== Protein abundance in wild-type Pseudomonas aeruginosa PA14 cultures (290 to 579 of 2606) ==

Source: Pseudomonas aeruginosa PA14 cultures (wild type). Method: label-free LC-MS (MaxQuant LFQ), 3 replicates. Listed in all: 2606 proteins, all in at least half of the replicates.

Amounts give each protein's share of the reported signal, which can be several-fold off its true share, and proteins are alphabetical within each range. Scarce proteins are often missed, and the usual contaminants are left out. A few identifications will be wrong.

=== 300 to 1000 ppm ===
- alaS Alanine--tRNA ligase [Q02I63]
- argB Acetylglutamate kinase [Q02E39]
- argG Argininosuccinate synthase [Q02QZ6]
- argH Argininosuccinate lyase [Q02EA0]
- argS Arginine--tRNA ligase [Q02EW6]
- astB N-succinylarginine dihydrolase [Q02I59]
- atpB ATP synthase subunit a [Q02DE8]
- atpC ATP synthase epsilon chain [Q02DF5]
- atpF ATP synthase subunit b [Q02DF0]
- atpG ATP synthase gamma chain [Q02DF3]
- cmk Cytidylate kinase [Q02PW9]
- coaD Phosphopantetheine adenylyltransferase [Q02U51]
- cpbD Chitin-binding protein CbpD [Q02I11]
- cysS Cysteine--tRNA ligase [Q02KT6]
- dapF Diaminopimelate epimerase [Q02E84]
- dnaA Chromosomal replication initiator protein DnaA [Q02V80]
- dnaJ Chaperone protein DnaJ [Q02FR2]
- dut Deoxyuridine 5'-triphosphate nucleotidohydrolase [Q02E41]
- dxs 1-deoxy-D-xylulose-5-phosphate synthase [Q02SL1]
- fabA 3-hydroxydecanoyl-[acyl-carrier-protein] dehydratase [Q02K95]
- fabB 3-oxoacyl-[acyl-carrier-protein] synthase 1 [Q02K94]
- fabV Enoyl-[acyl-carrier-protein] reductase [NADH] [Q02PB3]
- fabZ 3-hydroxyacyl-[acyl-carrier-protein] dehydratase FabZ [Q02RB7]
- fimV Motility hub protein FimV [A0A0H2ZC68]
- fmt Methionyl-tRNA formyltransferase [Q02V63]
- gatA Glutamyl-tRNA(Gln) amidotransferase subunit A [Q02GV8]
- glyQ Glycine--tRNA ligase alpha subunit [Q02V72]
- glyS Glycine--tRNA ligase beta subunit [Q02V73]
- gpmI 2,3-bisphosphoglycerate-independent phosphoglycerate mutase [Q02EN5]
- hfq RNA-binding protein Hfq [Q02F74]
- hisA 1-(5-phosphoribosyl)-5-[(5-phosphoribosylamino)methylideneamino] imidazole-4-carboxamide isomerase [Q02EM5]
- hisG ATP phosphoribosyltransferase [Q02GZ2]
- hisS Histidine--tRNA ligase [Q02RV6]
- hslU ATP-dependent protease ATPase subunit HslU [Q02EW3]
- infA Translation initiation factor IF-1 [Q02NB1]
- iscS Cysteine desulfurase IscS [Q02RW8]
- leuS Leucine--tRNA ligase [Q02SF5]
- lldD L-lactate dehydrogenase [Q02FQ1]
- lptD LPS-assembly protein LptD [Q02TG8]
- mnmE tRNA modification GTPase MnmE [Q02DE1]
- murA UDP-N-acetylglucosamine 1-carboxyvinyltransferase [Q02GZ1]
- nadE NH(3)-dependent NAD(+) synthetase [Q02F98]
- nqrA Na(+)-translocating NADH-quinone reductase subunit A [Q02PG3]
- nuoA1 NADH-quinone oxidoreductase subunit A 1 [Q02NC9]
- obg GTPase Obg [Q02GB1]
- PA14_00210 Putative lysin domain
- PA14_00710
- PA14_00790
- PA14_00940 Type VI secretion system baseplate subunit TssK
- PA14_01030 Type VI secretion system tube protein Hcp
- PA14_01240 Carbonic anhydrase
- PA14_01760
- PA14_02020 Putative outer membrane porin
- PA14_02180
- PA14_03350 Uncharacterized protein
- PA14_03855 Probable periplasmic polyamine binding protein
- PA14_03900
- PA14_03940
- PA14_04140 D-2-hydroxyglutarate dehydrogenase
- PA14_04650
- PA14_04920
- PA14_05050 dITP/XTP pyrophosphatase
- PA14_05060 DUF4426 domain-containing protein
- PA14_05220 Cysteine synthase B
- PA14_05250
- PA14_05320
- PA14_05330
- PA14_05480 Tryptophan 2-monooxygenase
- PA14_05550
- PA14_05590
- PA14_05820 Putative acyl-CoA transferase
- PA14_06000
- PA14_06600 3-methylmercaptopropionyl-CoA dehydrogenase
- PA14_06750
- PA14_06770
- PA14_06960 Putative oxidoreductase
- PA14_06990 Putative exported protein
- PA14_07760
- PA14_08370
- PA14_08460 Putative 2-nitropropane dioxygenase
- PA14_08560
- PA14_09200
- PA14_09340
- PA14_09490
- PA14_09630 3-methylmercaptopropionyl-CoA dehydrogenase
- PA14_09890
- PA14_10550
- PA14_11340
- PA14_11450
- PA14_11910 MaoC-like domain-containing protein
- PA14_12330 PhoH-like protein
- PA14_14080
- PA14_14390 Putative ABC-type transport protein, periplasmic c
- PA14_14630
- PA14_14650
- PA14_14660
- PA14_14680
- PA14_14860 HTH cro/C1-type domain-containing protein
- PA14_14910
- PA14_15740
- PA14_16260 Putative oxidoreductase, FAD/FMN-binding
- PA14_16510
- PA14_17050
- PA14_17150
- PA14_17170
- PA14_17480
- PA14_17930
- PA14_19065
- PA14_19120
- PA14_19660
- PA14_20200
- PA14_20670 Putative glutamine synthetase
- PA14_20750 Putative chemotaxis signal transduction protein
- PA14_21000 Phthiocerol/phthiodiolone dimycocerosyl transferase
- PA14_21010 Putative FAD-dependent monooxygenase
- PA14_21020 Putative non-ribosomal peptide synthetase
- PA14_21030
- PA14_21175 Putative ABC-type phosphate/phosphonate transport system, periplasmic component
- PA14_21230
- PA14_21310
- PA14_21370
- PA14_21540
- PA14_21760
- PA14_22890
- PA14_23310
- PA14_23430 Putative heparinase
- PA14_23920
- PA14_24650
- PA14_25600
- PA14_25840 Electron transfer flavoprotein-ubiquinone oxidoreductase
- PA14_25960
- PA14_26560 Putative outer membrane protein
- PA14_27920
- PA14_28050 Putative methyl-accepting chemotaxis protein
- PA14_29130 Putative ATPase, AAA family
- PA14_29970
- PA14_30090 Putative acyltransferase
- PA14_30200
- PA14_30800 Putative nitroreductase
- PA14_32890 Lipoprotein YgdI/YgdR-like SH3-like domain-containing protein
- PA14_33000
- PA14_34600
- PA14_35500
- PA14_38330
- PA14_38440
- PA14_38460
- PA14_38630
- PA14_39610 YcaO domain-containing protein
- PA14_39880
- PA14_39945
- PA14_40830
- PA14_40960
- PA14_41050
- PA14_41570
- PA14_41590
- PA14_42010 Putative glutamine amidotransferase
- PA14_42380
- PA14_42690
- PA14_43840 Putative dienelactone hydrolase family protein
- PA14_44350
- PA14_44360
- PA14_44400
- PA14_44470
- PA14_45100
- PA14_45500
- PA14_45580
- PA14_45590
- PA14_45620
- PA14_46890 Putative short-chain dehydrogenase
- PA14_47130 DUF883 domain-containing protein
- PA14_48420 Putative transcriptional regulator
- PA14_49800
- PA14_49850 PA1123-like domain-containing protein
- PA14_50220
- PA14_50300 Uncharacterized protein
- PA14_50820 Probable esterase
- PA14_51360
- PA14_51420
- PA14_51810 Probable transcriptional regulatory protein PA14_51810 [Q02IC6]
- PA14_51860 HIT domain-containing protein
- PA14_51880
- PA14_52580
- PA14_52670
- PA14_52690
- PA14_52790
- PA14_52800
- PA14_53040 C-type lysozyme inhibitor domain-containing protein
- PA14_53940
- PA14_53950
- PA14_53970 aconitate hydratase
- PA14_54210
- PA14_56510 Lipid/polyisoprenoid-binding YceI-like domain-containing protein
- PA14_56660 Probable xenobiotic reductase B
- PA14_56850 Putative lipoprotein
- PA14_57290
- PA14_57530
- PA14_57570 Ubiquinol-cytochrome c reductase iron-sulfur subunit
- PA14_57600 Protein tas
- PA14_57670
- PA14_57680 Putative hydrolase
- PA14_57690 Z-ring associated protein G
- PA14_57710
- PA14_57840
- PA14_57890
- PA14_57930 Lipopolysaccharide export system ATP-binding protein LptB
- PA14_57960
- PA14_59770
- PA14_60470
- PA14_60890
- PA14_61120 Putative xanthine dehydrogenase accessory factor X
- PA14_61650
- PA14_61990 Chromosome partitioning protein ParA
- PA14_62000
- PA14_62160
- PA14_62230 Aminoglycoside phosphotransferase domain-containing protein
- PA14_62490
- PA14_62530
- PA14_62850
- PA14_62860
- PA14_62880
- PA14_62930
- PA14_63020
- PA14_63080
- PA14_63100 D-lactate dehydrogenase (cytochrome)
- PA14_64220
- PA14_64440 Oxaloacetate decarboxylase [Q02FE6]
- PA14_64840 Putative oxidoreductase
- PA14_65200
- PA14_65270
- PA14_65710
- PA14_65750
- PA14_66460 Putative universal stress protein
- PA14_66640
- PA14_67050 Putative amino acid ABC transporter, periplasmic amino acid-binding protein
- PA14_67750
- PA14_67810
- PA14_68170
- PA14_68360 Putative beta-ketoacyl synthase
- PA14_68700
- PA14_69090
- PA14_69190
- PA14_69240
- PA14_69430
- PA14_69970
- PA14_70040
- PA14_70600
- PA14_71620
- PA14_71630
- PA14_71650
- PA14_71970
- PA14_72460
- PA14_72490
- PA14_72520 ribonucleoside-diphosphate reductase
- PA14_72540 Vitamin B12-dependent ribonucleotide reductase
- PA14_72640 Putative ABC transporter, periplasmic binding protein
- PA14_72840 Putative short chain dehydrogenase
- PA14_72890 Putative transcriptional regulator
- PA14_73330
- panB2 3-methyl-2-oxobutanoate hydroxymethyltransferase 2 [Q02FU3]
- panC Pantothenate synthetase [Q02FU2]
- pchD Pyochelin synthase PchD [A0A0H2ZF83]
- pchE Pyochelin synthetase PchE [A0A0H2ZGB9]
- pchF Pyochelin synthetase PchF [A0A0H2ZGJ4]
- pckA Phosphoenolpyruvate carboxykinase (ATP) [Q02EH2]
- pdxJ Pyridoxine 5'-phosphate synthase [Q02HS5]
- ppsA Phosphoenolpyruvate synthase [Q02KR1]
- pqsH 2-heptyl-3-hydroxy-4(1H)-quinolone synthase [Q02N79]
- proB Glutamate 5-kinase [Q02GB2]
- purC Phosphoribosylaminoimidazole-succinocarboxamide synthase [Q02IH8]
- purT Formate-dependent phosphoribosylglycinamide formyltransferase [Q02RM4]
- pyrH Uridylate kinase [Q02RC6]
- rdgC Recombination-associated protein RdgC [Q02Q95]
- rimP Ribosome maturation factor RimP [Q02FS6]
- rnpA Ribonuclease P protein component [Q02DD9]
- rpmF Large ribosomal subunit protein bL32 [Q02PD3]
- rpoN RNA polymerase sigma-54 factor [A0A0H2ZGR9]
- rsmG Ribosomal RNA small subunit methyltransferase G [Q02DE4]
- rsmH Ribosomal RNA small subunit methyltransferase H [Q02H20]
- secA Protein translocase subunit SecA [Q02H37]
- serS Serine--tRNA ligase [Q02NA4]
- sthA Soluble pyridine nucleotide transhydrogenase [Q02PF5]
- tal Transaldolase [Q02NV3]
- thiG Thiazole synthase [Q02U32]
- thrS Threonine--tRNA ligase [Q02NP1]
- truB tRNA pseudouridine synthase B [Q02FT0]
- ubiE Ubiquinone/menaquinone biosynthesis C-methyltransferase UbiE [Q02EV4]
- ubiG Ubiquinone biosynthesis O-methyltransferase [Q02PX7]
- upp Uracil phosphoribosyltransferase [Q02G28]
- yidC Membrane protein insertase YidC [Q02DE0]
- zipA Cell division protein ZipA [Q02K11]